**Mus musculus Tapbpl, Tapasin-related protein [Q8VD31]**

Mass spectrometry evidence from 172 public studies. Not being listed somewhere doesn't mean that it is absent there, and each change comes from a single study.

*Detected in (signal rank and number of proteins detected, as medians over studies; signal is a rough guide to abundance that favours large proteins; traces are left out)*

- MIN6 cells — rank 310 of 8300 (1 study)
- cecal submucosal edema — rank 730 of 2100 (1 study)
- naive CD8+ T cells — rank 1400 of 4700 (2 studies, 1200 to 1600)
- lymph node T cells — rank 1700 of 7000 (1 study)
- activated CD4+ T cells — rank 1400 of 4600 (2 studies, 1200 to 1600)
- naive CD4+ T cells — rank 1400 of 4200 (2 studies, 1300 to 1400)
- T cells — rank 1700 of 6100 (3 studies, 1600 to 3200)
- lung tumor — rank 1700 of 5500 (1 study)
- pancreatic islets — rank 1900 of 7200 (4 studies, 1300 to 3500)
- back skin dermis — rank 1000 of 1900 (1 study)
- blood myeloid cells — rank 2000 of 6000 (1 study)
- spinal cord macrophages — rank 2300 of 8400 (1 study)
- thymus — rank 2400 of 7900 (2 studies, 1700 to 3000)
- CD8+ T cells — rank 2200 of 6700 (11 studies, middle half 2000 to 2400)
- CD4+ T cells — rank 2300 of 7200 (4 studies, 1200 to 2700)
- ileum — rank 2200 of 6100 (1 study)
- small intestine epithelium — rank 1900 of 4900 (1 study)
- cortical thymic epithelial cells — rank 1500 of 2900 (1 study)
- Th17 cells — rank 2200 of 6000 (1 study)
- lung neutrophils — rank 1800 of 3800 (1 study)
- colon epithelium (Mus musculus with Citrobacter rodentium) — rank 2400 of 6300 (1 study)
- brown adipose tissue — rank 2200 of 5300 (6 studies, 1800 to 3600)
- gonadal white adipocytes — rank 2700 of 7600 (1 study)
- splenic red pulp macrophages — rank 2500 of 6400 (1 study)
- submandibular gland — rank 1900 of 3900 (1 study)
- intestinal epithelial cells — rank 2700 of 7300 (1 study)
- jejunum — rank 2800 of 7600 (2 studies, 2100 to 3500)
- lung — rank 2800 of 7400 (6 studies, 2200 to 4400)
- induced regulatory T cells — rank 2000 of 3800 (1 study)
- activated B cells — rank 3000 of 7800 (2 studies, 2500 to 3400)
- natural killer cells — rank 2300 of 4600 (2 studies, 2200 to 2400)
- hepatoma cells — rank 3200 of 8600 (1 study)
- hepatocytes — rank 2900 of 7100 (2 studies, 2200 to 3600)
- colon epithelial cells — rank 2900 of 6800 (3 studies, 1900 to 3100)
- spleen B cells — rank 2700 of 5900 (2 studies, 2400 to 3000)
- small intestine — rank 3000 of 6900 (1 study)
- colon — rank 3400 of 8800 (3 studies, 2700 to 3800)
- liver — rank 2700 of 5700 (45 studies, middle half 2300 to 3100)
- spleen — rank 3300 of 8200 (6 studies, 2200 to 5900)
- adipose tissue — rank 3000 of 6500 (1 study)
- microglia — rank 2900 of 6100 (6 studies, 190 to 3400)
- liver-recruited macrophages — rank 2500 of 4600 (1 study)
- sperm — rank 2400 of 4200 (1 study)
- cytotoxic T cells — rank 3100 of 6600 (5 studies, 2300 to 3700)
- Hoxb8-derived neutrophils — rank 2400 of 3900 (1 study)
- proximal colon — rank 3000 of 5900 (1 study)
- visceral adipose tissue — rank 3700 of 8700 (1 study)
- B cells — rank 3100 of 6000 (3 studies, 1800 to 5000)
- Paneth cells — rank 2700 of 4600 (1 study)
- N9 microglia — rank 3200 of 6300 (1 study)
- LM3 cells — rank 3100 of 5800 (1 study)
- sublingual gland — rank 2500 of 3900 (1 study)
- liver sinusoidal endothelial cells — rank 3300 of 6500 (1 study)
- distal colon — rank 3300 of 6000 (1 study)
- Paneth cells (Mus musculus with Salmonella enterica) — rank 2900 of 4600 (1 study)
- activated splenocytes — rank 3100 of 5000 (1 study)
- subcutaneous adipose tissue — rank 4000 of 8700 (1 study)
- kidney glomerulus — rank 4100 of 8800 (1 study)
- primary hepatocytes — rank 3100 of 4900 (2 studies, 2600 to 3500)
- Th2 cells — rank 3700 of 7200 (1 study)
- epididymal white adipose tissue — rank 3700 of 6700 (2 studies, 3400 to 3900)
- C2C12 cells — rank 3800 of 7200 (1 study)
- MutuDC cells — rank 3700 of 6400 (1 study)
- marginal zone B cells — rank 3200 of 4900 (1 study)
- splenic marginal zone B cells — rank 3200 of 4900 (1 study)
- hippocampus — rank 3800 of 6800 (1 study)
- gastric epithelial cells — rank 3100 of 4400 (1 study)
- aorta — rank 3200 of 4800 (1 study)
- kidney tubules — rank 3600 of 6100 (2 studies, 3500 to 3800)
- subcutaneous white adipose tissue — rank 3700 of 6100 (3 studies, 2500 to 4000)
- podocytes — rank 4100 of 7400 (1 study)
- γδT17 cells — rank 3700 of 6100 (1 study)
- bone marrow-derived macrophages — rank 3800 of 6400 (4 studies, 3400 to 5200)
- cortical astrocytes — rank 3900 of 6500 (1 study)
- IMG microglial cells — rank 4400 of 8300 (1 study)
- peritoneal macrophages — rank 4200 of 6800 (1 study)
- cultured microglia — rank 4200 of 7000 (1 study)
- kidney — rank 4400 of 7700 (4 studies, 2900 to 6300)
- pancreas — rank 4400 of 7400 (2 studies, 4300 to 4500)
- intestine — rank 4500 of 7800 (2 studies, 4100 to 4900)
- forearm bone — rank 4100 of 6400 (1 study)
- bone marrow inflammatory monocytes — rank 4200 of 6700 (1 study)
- embryonic fibroblasts — rank 4800 of 8500 (2 studies, 4300 to 5300)
- cortex — rank 4300 of 6700 (1 study)
- thoracic aorta — rank 4700 of 7900 (1 study)
- gonadal adipose tissue — rank 4300 of 6400 (1 study)
- dorsal root ganglion — rank 5100 of 8800 (2 studies, 4200 to 5900)
- Hepa 1-6 cells — rank 5000 of 7800 (1 study)
- fibroblasts — rank 5100 of 7900 (1 study)
- glomeruli — rank 5800 of 9700 (1 study)
- large intestine — rank 5100 of 7300 (1 study)
- brain — rank 6900 of 11000 (1 study)

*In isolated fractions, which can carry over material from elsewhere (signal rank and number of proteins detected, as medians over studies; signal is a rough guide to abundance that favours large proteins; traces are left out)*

- bone marrow, membranes — rank 2100 of 8500 (1 study)
- brain microvessels, microvascular fragments — rank 2600 of 9100 (1 study)

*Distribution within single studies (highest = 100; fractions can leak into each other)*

- liver 100, kidney 59, brain 47
- fractions of 4T1 cells: 2800 g pellet 100, motile vesicles 85, blebbisomes 46, large extracellular vesicles 30, down to small extracellular vesicles 11

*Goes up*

- bone marrow-derived macrophages differentiated in vitro with M-CSF from C57BL/6J mice; LPS (10 ng/ml, 24 h) vs untreated: 1.7x (n=4)
- primary CD4+ T cells from mice transduced with an empty vector; CD3/CD28 activation for 24 h vs non-stimulated, empty vector: 1.6x (n=4)
- primary CD4+ T cells from mice transduced with an empty vector; CD3/CD28 activation for 48 h vs non-stimulated, empty vector: 1.9x (n=4)
- neutrophils differentiated from mouse Hoxb8 cells for 4 days vs mouse Hoxb8 cell-derived progenitors, before differentiation; day 4 neutrophils vs day 0 progenitors, control cells: 2.6x (n=3)
- immortalized adult-derived mouse microglial (IMG) cells; LPS (24 h) vs untreated, in wild type cells: 1.7x (n=3)
- intestinal epithelial cells isolated from the colon of mice; wild-type Citrobacter rodentium infection vs uninfected: 1.8x (n=2)
- liver of C57BL/6N-background mice; Apc/Smad4 intestinal cancer cachexia vs wild-type littermates, females: 1.6x (n=2)
- liver of C57BL/6N-background mice; Apc/Smad4 intestinal cancer cachexia vs wild-type littermates, males: 2.3x (n=2)
- liver of BALB/c nude mice; SEKI melanoma xenograft cachexia vs tumour-free controls, females: 1.4x (n=2)
- liver of BALB/c nude mice; SEKI melanoma xenograft cachexia vs tumour-free controls, males: 1.7x (n=2)
- cytoplasmic fraction of livers from 3-month-old C57BL/6 mice; hepatocyte-specific Atg7 knockout vs control: 3.8x
- quiescent primary lung fibroblasts from mice, grown to confluence in culture; 450 mOsm/l medium vs 350 mOsm/l control, both at 37 °C: 1.4x (n=2)
- macrophages differentiated in culture from mouse Hoxb8 progenitors with M-CSF; poly(I:C) (10 µg/ml, 24 h) vs untrained: 3x (n=4)
- FACS-sorted microglia from brains of adult C57BL/6 mice; human P301L tau AAV vs control AAV, without prior alcohol: 1.6x (n=15)
- spleen of C57BL/6J mice; 4 weeks vs 1 week of age: 2.8x (n=10)
- murine T cells; hypoxia vs normoxia, wild type: 1.8x (n=4)

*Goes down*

- splenic CD23+ B cells from mice, purified and stimulated in vitro; TLR9 ligand added vs none, in wild-type B cells stimulated with anti-IgM and anti-CD40: 1.9x (n=4)
- splenic CD23+ B cells from mice, purified and stimulated in vitro; TLR9 ligand added vs none, in Rock1 knockout B cells stimulated with anti-IgM and anti-CD40: 1.7x (n=4)
- interscapular brown adipose tissue of mice; high-fat diet vs normal chow diet: 1.4x (n=4)
- mouse MBEC4 brain microvascular endothelial cells; low arginine vs normal arginine medium, both with DMSO: 1.5x (n=3)

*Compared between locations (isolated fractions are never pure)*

- extracellular vesicles from mouse 4T1 breast cancer cells; MoVes vs small EVs: 7.6x higher (n=3)
- extracellular vesicles from mouse 4T1 breast cancer cells; MoVes vs large EVs: 2.3x higher (n=3)
- Mus musculus; dorsal spinal cord vs dorsal root ganglia: quantified only in DRG (n=6)
- Mus musculus; cranial vs spinal motor neurons, both untreated at 0 h: 1.8x higher (n=2)
- Mus musculus; liver vs brain: 2.1x higher (n=2)